MANF Mesencephalic astrocyte derived neurotrophic factor in Sus scrofa

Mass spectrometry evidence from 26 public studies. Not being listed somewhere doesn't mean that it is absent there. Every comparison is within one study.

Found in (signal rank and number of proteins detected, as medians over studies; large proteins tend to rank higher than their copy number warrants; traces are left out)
pancreas	rank 210 of 6500 (2 studies, 180 to 240)
granulosa cells	rank 230 of 4300 (1 study)
liver	rank 570 of 3700 (2 studies, 370 to 760)
pancreatic ductal organoids	rank 890 of 8300 (1 study)
right ventricle	rank 720 of 5000 (1 study)
left ventricle	rank 740 of 5000 (1 study)
cecum	rank 640 of 3500 (1 study)
left atrium	rank 790 of 5200 (1 study)
anterior pituitary cells	rank 890 of 6400 (1 study)
IPEC-J2 cells (Sus scrofa with Salmonella enterica)	rank 560 of 2100 (1 study)
right atrium	rank 890 of 5200 (1 study)
jejunum	rank 800 of 3500 (1 study)
proximal colon	rank 860 of 3500 (1 study)
airway leukocytes	rank 730 of 2400 (1 study)
heart left ventricle	rank 770 of 2400 (2 studies, 630 to 910)
pituitary gland	rank 1300 of 6400 (1 study)
IPEC-J2 cells	rank 720 of 2000 (1 study)
skeletal muscle	rank 940 of 3000 (1 study)
skeletal muscle	rank 510 of 780 (1 study)
stomach pylorus	rank 1000 of 3000 (1 study)
jejunum (Sus scrofa domesticus with Porcine epidemic diarrhea virus)	rank 670 of 1300 (1 study)
jejunum	rank 690 of 1300 (1 study)
duodenum	rank 1200 of 3500 (1 study)
endometrium	rank 1500 of 5100 (1 study)
fermented sausage (Sus scrofa with Lactococcus lactis)	rank 900 of 1900 (1 study)
lung lower lobe	rank 1200 of 3200 (1 study)
lung upper lobe	rank 1100 of 2900 (1 study)
lung	rank 1000 of 2400 (1 study)
peripheral blood mononuclear cells	rank 1100 of 2800 (1 study)
lung	rank 1500 of 4600 (1 study)
ileum	rank 1300 of 3300 (1 study)
distal colon	rank 1300 of 3200 (1 study)
caudate nucleus	rank 2000 of 5100 (1 study)
cerebral cortex	rank 1900 of 4600 (1 study)
longissimus dorsi muscle	rank 2000 of 5100 (1 study)
kidney	rank 1900 of 3300 (1 study)
stomach fundus	rank 1600 of 2400 (1 study)

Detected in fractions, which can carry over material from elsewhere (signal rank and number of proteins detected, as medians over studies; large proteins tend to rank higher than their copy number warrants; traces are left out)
liver, microsomes	rank 340 of 1800 (1 study)

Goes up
6 months vs 0 months old, large-body Lijiang pigs, in longissimus dorsi muscle of large-body Lijiang pigs: 1.5× (n=3)
6 months vs 0 months old, small-body Lijiang pigs, in longissimus dorsi muscle of small-body Lijiang pigs: 1.7× (n=3)